Sus scrofa SMC2 Structural maintenance of chromosomes protein

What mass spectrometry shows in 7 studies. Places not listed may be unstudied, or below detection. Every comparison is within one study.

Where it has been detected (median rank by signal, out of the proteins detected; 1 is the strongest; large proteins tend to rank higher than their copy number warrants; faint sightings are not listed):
- granulosa cells — rank 350 of 3100 (1 study)
- anterior pituitary cells — rank 800 of 6400 (1 study)
- pancreatic ductal organoids — rank 2100 of 8300 (1 study)
- IPEC-J2 cells (Sus scrofa with Salmonella enterica) — rank 1100 of 2100 (1 study)
- IPEC-J2 cells — rank 1400 of 2000 (1 study)
- liver — rank 2500 of 5600 (1 study)
- pancreas — rank 2800 of 6000 (1 study)
- pituitary gland — rank 3700 of 6400 (1 study)